NME1 – Nucleoside diphosphate kinase A, Homo sapiens [P15531] (entries 1 to 246 of 984)

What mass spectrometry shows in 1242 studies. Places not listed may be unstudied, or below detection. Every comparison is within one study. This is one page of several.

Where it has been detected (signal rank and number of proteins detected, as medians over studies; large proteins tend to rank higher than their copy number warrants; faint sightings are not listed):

• IMR-90 cells; #1 of 7500 (1 study)
• MAST109 cells; #11 of 8700 (1 study)
• Ramos cells; #11 of 4500 (3 studies, 10 to 21)
• Mast97 cells; #21 of 8700 (1 study)
• HEL cells; #22 of 5500 (1 study)
• NLF cells; #19 of 3600 (1 study)
• OV81.2 cells; #27 of 7200 (1 study)
• KCNR cells; #30 of 8700 (1 study)
• LP-1 cells; #36 of 8100 (1 study)
• OPM-2 cells; #38 of 8100 (1 study)
• NBL-S cells; #28 of 3900 (1 study)
• COR-L24 cells; #43 of 8500 (1 study)
• HD-MB03 cells; #32 of 4300 (2 studies, 30 to 33)
• EGI-1 cells; #37 of 5800 (1 study)
• Flp-In T-REx 293 cells; #47 of 8300 (1 study)
• KM12SM cells; #48 of 6700 (1 study)
• HMEC-1 cells; #34 of 3300 (1 study)
• HMy2.C1R cells; #58 of 7700 (1 study)
• NCI-H2030 cells; #48 of 5000 (1 study)
• T-REx-293 cells; #60 of 7100 (2 studies, 46 to 74)
• bone marrow plasma cells; #45 of 3900 (1 study)
• colon organoids; #64 of 7500 (1 study)
• PC-3 cells; #64 of 6400 (9 studies, middle half 15 to 110)
• TT cells; #72 of 8100 (1 study)
• KM12C cells; #68 of 6800 (1 study)
• LN-18 cells; #40 of 2300 (1 study)
• SiHa cells (Homo sapiens with Human papillomavirus type 16); #58 of 3900 (1 study)
• A375R cells; #78 of 5600 (1 study)
• differentiated neural progenitor cells; #80 of 5900 (1 study)
• Huh7 xenograft tumor (Homo sapiens with Mus musculus); #70 of 4400 (1 study)
• BeWo b30 cells; #69 of 4000 (1 study)
• transplanted colon organoids; #75 of 4700 (1 study)
• intrahepatic cholangiocarcinoma cell lines; #58 of 2700 (1 study)
• SK-N-BE(2)-C cells; #78 of 4700 (1 study)
• Flp-In 293 cells; #100 of 7700 (1 study)
• DU145 cells; #93 of 6200 (2 studies, 20 to 170)
• LM3 cells; #86 of 5300 (1 study)
• diffuse intrinsic pontine glioma cells; #62 of 2600 (1 study)
• medulloblastoma tumor; #110 of 8300 (1 study)
• MFM223 and MDA-MB-231 cells; #100 of 6900 (1 study)
• HEK293 Flp-In cells; #120 of 8400 (1 study)
• brain organoids (Homo sapiens with Oropouche virus); #98 of 5200 (1 study)
• stratum corneum; #82 of 3500 (1 study)
• HEK293T cells (Homo sapiens with Severe acute respiratory syndrome coronavirus 2); #100 of 5200 (1 study)
• BT-474 cells; #110 of 6100 (3 studies, 85 to 670)
• colon goblet cells; #120 of 6800 (1 study)
• pancreatic cancer cell lines; #86 of 3500 (1 study)
• MelJuso cells; #85 of 3400 (1 study)
• meibomian gland carcinoma cells; #90 of 3800 (1 study)
• LGG275 astrocytoma cells; #110 of 5300 (1 study)
• VL-17A cells; #120 of 6100 (1 study)
• MV4-11 cells; #120 of 6000 (5 studies, 56 to 920)
• H1299 cells; #130 of 7300 (3 studies, 81 to 380)
• CHME3 cells; #93 of 3800 (1 study)
• lymphoma cell lines; #160 of 9100 (1 study)
• OVCAR-3 cells; #150 of 8700 (2 studies, 110 to 190)
• MCF7 cells; #110 of 4200 (29 studies, middle half 49 to 600)
• OV231 cells; #140 of 7200 (1 study)
• limbal epithelial stem cells; #110 of 4100 (1 study)
• endometrium; #110 of 4000 (1 study)
• BJ fibroblasts; #86 of 2500 (1 study)
• iPSC-derived midbrain progenitor cells; #140 of 6700 (1 study)
• Burkitt lymphoma tumor; #120 of 4900 (1 study)
• articular chondrocytes; #110 of 4000 (2 studies, 56 to 170)
• type 2 skeletal muscle fibers; #78 of 1900 (1 study)
• HT-29 cells; #170 of 8300 (4 studies, 42 to 1900)
• high-grade glioma; #130 of 4600 (1 study)
• SK-HEP-1 cells; #120 of 3600 (1 study)
• WM989-A6-G3 cells; #33 of 280 (1 study)
• type 1 skeletal muscle fibers; #86 of 1900 (1 study)
• triple-negative breast cancer cells; #95 of 2300 (1 study)
• MEG-01 cells; #170 of 7300 (2 studies, 120 to 220)
• A1847 cells; #140 of 4400 (1 study)
• HEK293T cells; #150 of 5500 (36 studies, middle half 92 to 350)
• sensorimotor cortex; #120 of 3200 (1 study)
• HCC827 cells; #140 of 4500 (2 studies, 89 to 190)
• 143B cells; #140 of 4500 (1 study)
• anterior lens capsule; #160 of 5500 (1 study)
• 1321N1 cells; #220 of 11000 (1 study)
• 22Rv1 cells; #160 of 5100 (6 studies, 17 to 640)
• pluripotent stem cell-derived neurons; #140 of 4100 (1 study)
• PEO1 cells; #170 of 6300 (1 study)
• LNCaP cells; #160 of 5000 (6 studies, 4 to 1100)
• CHP-212 cells; #97 of 1900 (1 study)
• reticulocytes; #76 of 1200 (1 study)
• ACH-3P cells; #110 of 2600 (1 study)
• thrombus; #110 of 2300 (1 study)
• liver metastasis; #190 of 7000 (1 study)
• seminal plasma; #64 of 780 (1 study)
• frontal lobe; #130 of 3000 (1 study)
• cerebral arteries; #49 of 430 (1 study)
• bladder cancer cell lines; #170 of 4900 (1 study)
• OCI-AML3 cells; #160 of 4300 (3 studies, 140 to 830)
• A549 cells (Homo sapiens with Influenza A virus); #230 of 8600 (3 studies, 100 to 650)
• middle temporal gyrus; #140 of 3200 (1 study)
• neural stem cell spheroids; #130 of 2600 (1 study)
• SeAx cells; #150 of 3500 (1 study)
• EA.hy926 cells; #230 of 7900 (2 studies, 200 to 260)
• WM239A cells; #220 of 7200 (1 study)
• C-33 A cells; #95 of 1400 (1 study)
• THP-1 macrophages; #150 of 3200 (7 studies, 91 to 580)
• K562 cells; #210 of 5800 (18 studies, middle half 140 to 300)
• PANC-1 cells; #200 of 5600 (8 studies, middle half 130 to 540)
• PANC-1 and stellate cell co-culture; #130 of 2200 (1 study)
• pancreatic β-like cell spheroids; #130 of 2400 (1 study)
• HEK293 cells; #200 of 5200 (43 studies, middle half 110 to 410)
• HFF-1 cells; #220 of 6500 (2 studies, 210 to 240)
• glioma stem cells; #240 of 7000 (3 studies, 23 to 680)
• pelvis; #210 of 5400 (1 study)
• brain capillary; #57 of 390 (1 study)
• OCI cells; #160 of 2900 (1 study)
• KYSE-270 cells; #270 of 8300 (1 study)
• SiHa cells; #110 of 1400 (1 study)
• medulloblastoma; #260 of 7700 (2 studies, 100 to 420)
• SW620 cells; #250 of 6700 (4 studies, 29 to 1000)
• SW480 cells; #250 of 6700 (6 studies, 23 to 1000)
• neuroblastoma cells; #120 of 1600 (3 studies, 36 to 1200)
• Huh7 cells; #270 of 7200 (11 studies, middle half 170 to 570)
• brain parenchyma; #75 of 570 (1 study)
• UM-UC-3 cells; #200 of 4100 (2 studies, 53 to 350)
• red blood cells; #70 of 490 (7 studies, 45 to 310)
• prostate tumor xenograft; #120 of 1500 (1 study)
• hESC-derived organoids; #280 of 7200 (1 study)
• brain; #220 of 4700 (3 studies, 170 to 340)
• NCI-H660 cells; #320 of 9500 (1 study)
• PNT1A cells; #240 of 5300 (1 study)
• HepG2 cells; #280 of 6700 (17 studies, middle half 150 to 580)
• A2780 cells; #290 of 7300 (3 studies, 230 to 1300)
• SUIT-2.028 cells; #140 of 1700 (1 study)
• RCC4 cells; #270 of 6300 (1 study)
• EBC-1 cells; #240 of 5000 (2 studies, 23 to 450)
• HEK293A cells; #220 of 4400 (1 study)
• A375 cells; #260 of 5800 (13 studies, middle half 160 to 530)
• A549 cells (Homo sapiens with Human adenovirus C serotype 5); #250 of 5600 (1 study)
• HFFF2 cells (Homo sapiens with Human betaherpesvirus 5); #280 of 6800 (1 study)
• 293T cells; #250 of 5400 (2 studies, 48 to 450)
• AC16 cells; #270 of 6500 (2 studies, 240 to 310)
• retina; #220 of 4100 (2 studies, 160 to 280)
• breast tumor; #190 of 3200 (5 studies, 79 to 3000)
• SH-SY5Y cells; #290 of 7100 (15 studies, middle half 130 to 600)
• T47D cells; #260 of 5600 (5 studies, 44 to 620)
• U-87 MG cells; #300 of 7400 (3 studies, 300 to 1000)
• 2-cell embryo; #280 of 6100 (1 study)
• SEM cells; #320 of 8100 (1 study)
• HFFF2 cells; #300 of 6700 (1 study)
• kidney endothelial cells; #340 of 8500 (1 study)
• DLD-1 cells; #250 of 4600 (7 studies, 55 to 840)
• LS180 cells; #390 of 11000 (1 study)
• Huh1 cells; #290 of 5900 (2 studies, 240 to 330)
• LN-229 cells; #200 of 2900 (1 study)
• MKL-1 cells (Homo sapiens with Merkel cell polyomavirus); #240 of 3900 (1 study)
• germinal vesicle oocytes; #300 of 6000 (1 study)
• pheochromocytoma cells; #230 of 3600 (1 study)
• SK-BR-3 cells; #290 of 5700 (2 studies, 120 to 460)
• THP-1 cells; #260 of 4400 (14 studies, middle half 100 to 430)
• NB1 cells; #360 of 8300 (2 studies, 170 to 550)
• jejunal enteroids; #320 of 6700 (1 study)
• endothelial colony forming cells; #360 of 8300 (1 study)
• MM.1S cells; #300 of 5600 (6 studies, 19 to 1000)
• articular cartilage; #250 of 3800 (2 studies, 150 to 350)
• blastocyst; #310 of 5800 (1 study)
• AsPC-1 cells; #300 of 5300 (2 studies, 200 to 400)
• epidermal keratinocytes; #210 of 2600 (2 studies, 160 to 260)
• Calu-3 cells (Homo sapiens with Severe acute respiratory syndrome coronavirus 2); #350 of 7400 (4 studies, 91 to 800)
• HepAD38 cells; #270 of 4400 (1 study)
• colon submucosa/wall; #230 of 3000 (1 study)
• lung endothelial cells; #380 of 8500 (1 study)
• LUHMES cells; #290 of 4700 (2 studies, 91 to 480)
• neural retina; #120 of 810 (1 study)
• OECM-1 cells; #340 of 6700 (1 study)
• umbilical vein endothelial cells; #310 of 5400 (5 studies, 97 to 400)
• HUVEC; #340 of 6500 (5 studies, 190 to 460)
• brain endothelial cells; #390 of 8500 (1 study)
• interventricular septum; #310 of 5400 (1 study)
• HCT116 cells; #290 of 4700 (24 studies, middle half 210 to 520)
• BT40 cells; #290 of 4600 (1 study)
• D283 Med cells; #420 of 9600 (1 study)
• double-positive cells; #330 of 5800 (1 study)
• MCF10A cells; #330 of 5600 (9 studies, middle half 240 to 440)
• NCM460 cells; #160 of 1300 (1 study)
• cardiac endothelial cells; #400 of 8400 (1 study)
• liver endothelial cells; #410 of 8400 (1 study)
• HPNE cells; #230 of 2600 (2 studies, 88 to 370)
• CD8+ T cell clones; #240 of 2800 (1 study)
• H460 cells; #310 of 4800 (2 studies, 260 to 360)
• blood outgrowth endothelial cells; #410 of 8300 (1 study)
• Jurkat cells; #290 of 4000 (13 studies, middle half 170 to 490)
• SU.86.86 cells; #410 of 7900 (1 study)
• vertebra; #350 of 5700 (1 study)
• iPSC-derived endothelial cells; #380 of 6700 (1 study)
• telencephalic organoids; #360 of 5900 (1 study)
• MO3.13 cells; #180 of 1400 (2 studies, 77 to 280)
• H1975 cells; #260 of 3000 (1 study)
• aortic endothelial cells; #430 of 8600 (1 study)
• prostate; #240 of 2500 (3 studies, 160 to 1400)
• pancreatic stellate cells; #250 of 2800 (2 studies, 160 to 340)
• semen; #200 of 1800 (1 study)
• BxPC-3 cells; #210 of 1900 (2 studies, 140 to 270)
• neural stem cells; #440 of 8400 (2 studies, 120 to 770)
• Kasumi-1 cells; #330 of 4500 (3 studies, 140 to 710)
• HAP1 cells; #390 of 6400 (9 studies, middle half 200 to 770)
• skull; #320 of 4200 (2 studies, 240 to 400)
• A431/CCKBR cells; #290 of 3500 (1 study)
• 293T cells (Homo sapiens with Severe acute respiratory syndrome coronavirus 2); #430 of 7600 (1 study)
• adipose tissue mast cells; #270 of 3000 (1 study)
• tonsil; #230 of 2200 (1 study)
• RERF-LC-KJ cells; #290 of 3300 (1 study)
• skin mast cells; #270 of 2900 (1 study)
• HT-1080 cells; #400 of 6200 (4 studies, 180 to 5300)
• A549 cells; #400 of 6400 (25 studies, middle half 180 to 870)
• alveolar type 2 epithelial cells; #260 of 2600 (1 study)
• pelvis bone marrow; #380 of 5500 (1 study)
• cardiac microtissue; #300 of 3300 (1 study)
• HMC3 cells; #470 of 8200 (1 study)
• KM12 cells; #340 of 4300 (1 study)
• neurons; #400 of 5800 (1 study)
• prostate cancer cells; #360 of 4500 (4 studies, 170 to 880)
• 451Lu cells; #340 of 4000 (1 study)
• head and neck squamous cell carcinoma tumor; #520 of 9200 (1 study)
• trophectoderm-like cells; #500 of 8600 (1 study)
• bone marrow; #340 of 3800 (2 studies, 120 to 560)
• THP-1 cells (Homo sapiens with Mycobacterium marinum); #300 of 3100 (1 study)
• tear fluid; #300 of 3000 (5 studies, 130 to 640)
• KGN cells; #360 of 4200 (2 studies, 130 to 590)
• PeTa cells; #340 of 3700 (1 study)
• PC-3 and PC-3M cells; #290 of 2600 (1 study)
• tumor interstitial fluid; #210 of 1400 (2 studies, 210 to 220)
• gastric tumor tissue immune cells; #230 of 1600 (1 study)
• synovial fibroblasts; #270 of 2200 (1 study)
• skull bone marrow; #380 of 4300 (1 study)
• myotubes; #340 of 3500 (2 studies, 300 to 380)
• mammary epithelial and breast cancer cell lines; #380 of 4300 (1 study)
• SUM159PT cells; #430 of 5600 (5 studies, 72 to 2600)
• RPMI-8226 cells; #460 of 6200 (2 studies, 210 to 710)
• NCI-H1975 cells; #320 of 3000 (1 study)
• coronary artery endothelial cells; #410 of 4700 (3 studies, 42 to 870)
• induced neurons; #460 of 5900 (5 studies, 73 to 3400)
• C1R cells; #280 of 2200 (1 study)
• OCI-AML2 cells; #440 of 5200 (2 studies, 220 to 650)
• neural progenitor cells; #460 of 5700 (5 studies, 280 to 1400)
• pluripotent stem cells; #460 of 5600 (1 study)
• CD4+ CAR-T cells; #430 of 5100 (1 study)
• hTERT-BJ-5ta fibroblasts; #290 of 2300 (1 study)
• umbilical cord blood; #280 of 2200 (1 study)
• HGEK-16 gingival keratinocytes (Homo sapiens with Aggregatibacter aphrophilus with Aggregatibacter actinomycetemcomitans); #350 of 3300 (1 study)
• intestine; #280 of 2200 (1 study)